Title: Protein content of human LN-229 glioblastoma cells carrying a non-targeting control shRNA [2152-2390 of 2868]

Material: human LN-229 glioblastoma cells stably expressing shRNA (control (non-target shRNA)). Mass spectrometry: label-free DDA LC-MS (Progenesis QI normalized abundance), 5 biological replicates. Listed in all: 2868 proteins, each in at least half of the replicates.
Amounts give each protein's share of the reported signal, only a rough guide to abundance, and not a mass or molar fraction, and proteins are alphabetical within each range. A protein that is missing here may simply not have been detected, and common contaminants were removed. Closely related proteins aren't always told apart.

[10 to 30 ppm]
gene	name
AASDHPPT	L-aminoadipate-semialdehyde dehydrogenase-phosphopantetheinyl transferase
ABCC1	Multidrug resistance-associated protein 1
ABHD11	sn-1-specific diacylglycerol lipase ABHD11
ACOT1	Acyl-coenzyme A thioesterase 1
ACY1	Aminoacylase-1
AFG2B	ATPase family gene 2 protein homolog B
AGL	Glycogen debranching enzyme
AIFM1	Apoptosis-inducing factor 1, mitochondrial
AK6	Adenylate kinase isoenzyme 6
AKR1C3	Aldo-keto reductase family 1 member C3
AKT3	RAC-gamma serine/threonine-protein kinase
ANKRD28	Serine/threonine-protein phosphatase 6 regulatory ankyrin repeat subunit A
AP1S1/AP1S2	AP-1 complex subunit sigma-1A
AP3S1	AP-3 complex subunit sigma-1
ARFIP1	Arfaptin-1
ASH2L	Set1/Ash2 histone methyltransferase complex subunit ASH2
ATG7	Ubiquitin-like modifier-activating enzyme ATG7
BCAT2	Branched-chain-amino-acid aminotransferase, mitochondrial
BIN1	Myc box-dependent-interacting protein 1
BRD4/BRD3	Bromodomain-containing protein 4
CARS2	Probable cysteine--tRNA ligase, mitochondrial
CCDC51	Mitochondrial potassium channel
CDC20	Cell division cycle protein 20 homolog
CDC45	Cell division control protein 45 homolog
CDK5RAP3	CDK5 regulatory subunit-associated protein 3
CDK9	Cyclin-dependent kinase 9
CHD1	Chromodomain-helicase-DNA-binding protein 1
CHD1L	Chromodomain-helicase-DNA-binding protein 1-like
CHMP4B	Charged multivesicular body protein 4b
CIP2A	Protein CIP2A
CIT	Citron Rho-interacting kinase
COASY	Bifunctional coenzyme A synthase
COMMD3	COMM domain-containing protein 3
COX6B1	Cytochrome c oxidase subunit 6B1
CTDP1	RNA polymerase II subunit A C-terminal domain phosphatase
CTHRC1	Collagen triple helix repeat-containing protein 1
CUL4A	Cullin-4A
CYB5R1	NADH-cytochrome b5 reductase 1
DAXX	Death domain-associated protein 6
DCAF1	DDB1- and CUL4-associated factor 1
DCBLD2	Discoidin, CUB and LCCL domain-containing protein 2
DDRGK1	DDRGK domain-containing protein 1
DHX36	ATP-dependent DNA/RNA helicase DHX36
DNAJC5	DnaJ homolog subfamily C member 5
DUSP12	Dual specificity protein phosphatase 12
ECHDC1	Ethylmalonyl-CoA decarboxylase
EDC3	Enhancer of mRNA-decapping protein 3
ELMO2	Engulfment and cell motility protein 2
EMC3	ER membrane protein complex subunit 3
EML4	Echinoderm microtubule-associated protein-like 4
ERC1	ELKS/Rab6-interacting/CAST family member 1
ERLEC1	Endoplasmic reticulum lectin 1
ERLIN1	Erlin-1
ESS2	Splicing factor ESS-2 homolog
EXOC2	Exocyst complex component 2
EXOC3	Exocyst complex component 3
EXOC4	Exocyst complex component 4
EXOC7	Exocyst complex component 7
EXOSC1	Exosome complex component CSL4
FAHD1	Oxaloacetate tautomerase FAHD1, mitochondrial
FAM120C	Constitutive coactivator of PPAR-gamma-like protein 2
FANCD2	Fanconi anemia group D2 protein
FASTKD2	FAST kinase domain-containing protein 2, mitochondrial
FIS1	Mitochondrial fission 1 protein
FLAD1	FAD synthase
FLRT3	Leucine-rich repeat transmembrane protein FLRT3
FLT1	Vascular endothelial growth factor receptor 1
FMR1	Fragile X messenger ribonucleoprotein 1
FNBP1L	Formin-binding protein 1-like
FTH1	Ferritin heavy chain
GBF1	Golgi-specific brefeldin A-resistance guanine nucleotide exchange factor 1
GLYR1	Cytokine-like nuclear factor N-PAC
GNL2	Nucleolar GTP-binding protein 2
GOLPH3	Golgi phosphoprotein 3
GPATCH4	G patch domain-containing protein 4
GPHN	Gephyrin
GPN1	GPN-loop GTPase 1
GSDME	Gasdermin-E
GTF2B	Transcription initiation factor IIB
GTF3C2	General transcription factor 3C polypeptide 2
GTF3C3	General transcription factor 3C polypeptide 3
HBS1L	HBS1-like protein
HCCS	Holocytochrome c-type synthase
HIBCH	3-hydroxyisobutyryl-CoA hydrolase, mitochondrial
HIP1	Huntingtin-interacting protein 1
HMBS	Porphobilinogen deaminase
HSD17B12	Very-long-chain 3-oxoacyl-CoA reductase
HTATSF1	17S U2 SnRNP complex component HTATSF1
IK	Protein Red
IPO11	Importin-11
ITPR3	Inositol 1,4,5-trisphosphate-gated calcium channel ITPR3
KAT7	Histone acetyltransferase KAT7
KDM2A	Lysine-specific demethylase 2A
KDSR	3-ketodihydrosphingosine reductase
KIF15	Kinesin-like protein KIF15
KIF2C	Kinesin-like protein KIF2C
KIF4A	Chromosome-associated kinesin KIF4A
L1CAM	Neural cell adhesion molecule L1
LIPA	Lysosomal acid lipase/cholesteryl ester hydrolase
LMCD1	LIM and cysteine-rich domains protein 1
LNPEP	Leucyl-cystinyl aminopeptidase
LSM1	U6 snRNA-associated Sm-like protein LSm1
MAGEA3	Melanoma-associated antigen 3
MAP2K1	Dual specificity mitogen-activated protein kinase kinase 1
MDC1	Mediator of DNA damage checkpoint protein 1
METTL16	RNA N(6)-adenosine-methyltransferase METTL16
MGME1	Mitochondrial genome maintenance exonuclease 1
MIPEP	Mitochondrial intermediate peptidase
MKI67	Proliferation marker protein Ki-67
MMUT	Methylmalonyl-CoA mutase, mitochondrial
MON2	Protein MON2 homolog
MPRIP	Myosin phosphatase Rho-interacting protein
MRI1	Methylthioribose-1-phosphate isomerase
MRPL15	Large ribosomal subunit protein uL15m
MRPL16	Large ribosomal subunit protein uL16m
MRPS6	Small ribosomal subunit protein bS6m
MTA1	Metastasis-associated protein MTA1
MTOR	Serine/threonine-protein kinase mTOR
MTX1	Metaxin-1
MTX2	Metaxin-2
NAA10	N-alpha-acetyltransferase 10
NCAPD3	Condensin-2 complex subunit D3
NCK2/NCK1	Cytoplasmic protein NCK2
NDUFAF3	NADH dehydrogenase [ubiquinone] 1 alpha subcomplex assembly factor 3
NDUFAF7	Protein arginine methyltransferase NDUFAF7, mitochondrial
NDUFS8	NADH dehydrogenase [ubiquinone] iron-sulfur protein 8, mitochondrial
NECAP1	Adaptin ear-binding coat-associated protein 1
NEDD4L	E3 ubiquitin-protein ligase NEDD4-like
NELFB	Negative elongation factor B
NFS1	Cysteine desulfurase
NHERF1	Na(+)/H(+) exchange regulatory cofactor NHE-RF1
NOB1	RNA-binding protein NOB1
NRP1	Neuropilin-1
NTMT1	N-terminal Xaa-Pro-Lys N-methyltransferase 1
NTPCR	Cancer-related nucleoside-triphosphatase
NUCKS1	Nuclear ubiquitous casein and cyclin-dependent kinase substrate 1
NUDCD3	NudC domain-containing protein 3
OGA	Protein O-GlcNAcase
ORC3	Origin recognition complex subunit 3
OSBP	Oxysterol-binding protein 1
OSBPL3	Oxysterol-binding protein-related protein 3
OSBPL8	Oxysterol-binding protein-related protein 8
OSBPL9	Oxysterol-binding protein-related protein 9
P3H4	Endoplasmic reticulum protein SC65
PALS2	Protein PALS2
PDS5B	Sister chromatid cohesion protein PDS5 homolog B
PDXP	Chronophin
PEA15	Astrocytic phosphoprotein PEA-15
PEDS1	Plasmanylethanolamine desaturase 1
PELO	Protein pelota homolog
PGM2	Phosphopentomutase
PI4K2A	Phosphatidylinositol 4-kinase type 2-alpha
PLK1	Serine/threonine-protein kinase PLK1
PLS1	Plastin-1
PMM2	Phosphomannomutase 2
PNO1	RNA-binding protein PNO1
PNP	Purine nucleoside phosphorylase
POLD2	DNA polymerase delta subunit 2
POLR2C	DNA-directed RNA polymerase II subunit RPB3
PPFIBP1	Liprin-beta-1
PPP1CC	Serine/threonine-protein phosphatase PP1-gamma catalytic subunit
PPP2R5C	Serine/threonine-protein phosphatase 2A 56 kDa regulatory subunit gamma isoform
PRPS2	Ribose-phosphate pyrophosphokinase 2
PRRC2A	Protein PRRC2A
PTK7	Inactive tyrosine-protein kinase 7
PWP1	Periodic tryptophan protein 1 homolog
QRICH1	Transcriptional regulator QRICH1
RACGAP1	Rac GTPase-activating protein 1
RBFOX2	RNA binding protein fox-1 homolog 2
RBM26	RNA-binding protein 26
RBM6	RNA-binding protein 6
RCC1L	RCC1-like G exchanging factor-like protein
RCOR1	REST corepressor 1
RDH10	Retinol dehydrogenase 10
RETSAT	All-trans-retinol 13,14-reductase
RIOX2	Ribosomal oxygenase 2
RNGTT	mRNA-capping enzyme
RNMT	mRNA cap guanine-N(7) methyltransferase
RRAGC	Ras-related GTP-binding protein C
RRP9	U3 small nucleolar RNA-interacting protein 2
RTF2	Replication termination factor 2
SARS2	Serine--tRNA ligase, mitochondrial
SCRIB	Protein scribble homolog
SDHC	Succinate dehydrogenase cytochrome b560 subunit, mitochondrial
SEC24B	Protein transport protein Sec24B
SEC24D	Protein transport protein Sec24D
SENP3	Sentrin-specific protease 3
SEPTIN10	Septin-10
SHC1	SHC-transforming protein 1
SIN3A	Paired amphipathic helix protein Sin3a
SKIC2	Superkiller complex protein 2
SLC16A1	Monocarboxylate transporter 1
SLC25A12	Electrogenic aspartate/glutamate antiporter SLC25A12, mitochondrial
SMAP1	Stromal membrane-associated protein 1
SMPD4	Sphingomyelin phosphodiesterase 4
SRPK1	SRSF protein kinase 1
SSX2	Protein SSX2
STIM1	Stromal interaction molecule 1
STK39	STE20/SPS1-related proline-alanine-rich protein kinase
TAF9B	Transcription initiation factor TFIID subunit 9B
TAP2	Antigen peptide transporter 2
TAPBP	Tapasin
TBCE	Tubulin-specific chaperone E
THEM4	Acyl-coenzyme A thioesterase THEM4
THOC1	THO complex subunit 1
THOC6	THO complex subunit 6
THUMPD1	THUMP domain-containing protein 1
TKFC	Triokinase/FMN cyclase
TMEM14C	Transmembrane protein 14C
TPRKB	EKC/KEOPS complex subunit TPRKB
TRIOBP	TRIO and F-actin-binding protein
TUBGCP2	Gamma-tubulin complex component 2
UBE4A	Ubiquitin conjugation factor E4 A
UBFD1	Ubiquitin domain-containing protein UBFD1
UGT8	2-hydroxyacylsphingosine 1-beta-galactosyltransferase
URB1	Nucleolar pre-ribosomal-associated protein 1
URB2	Unhealthy ribosome biogenesis protein 2 homolog
UTP14A/UTP14C	U3 small nucleolar RNA-associated protein 14 homolog A
VIRMA	Protein virilizer homolog
VPS37B	Vacuolar protein sorting-associated protein 37B
VPS45	Vacuolar protein sorting-associated protein 45
VPS4A	Vacuolar protein sorting-associated protein 4A
WASF2	Actin-binding protein WASF2
WDR6	tRNA (34-2'-O)-methyltransferase regulator WDR6
XPNPEP3	Xaa-Pro aminopeptidase 3
ZC3H11A	Zinc finger CCCH domain-containing protein 11A
ZFPL1	Zinc finger protein-like 1

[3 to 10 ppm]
gene	protein
ADD3	Gamma-adducin
ALDH5A1	Succinate-semialdehyde dehydrogenase, mitochondrial
CLMN	Calmin
CLPTM1	Putative lipid scramblase CLPTM1
COIL	Coilin
DYNLT1	Dynein light chain Tctex-type 1
KDM3B	Lysine-specific demethylase 3B
KIAA2013	Uncharacterized protein KIAA2013
RPIA	Ribose-5-phosphate isomerase
SKIC3	Superkiller complex protein 3
SLC4A7	Sodium bicarbonate cotransporter 3
TRIP10	Cdc42-interacting protein 4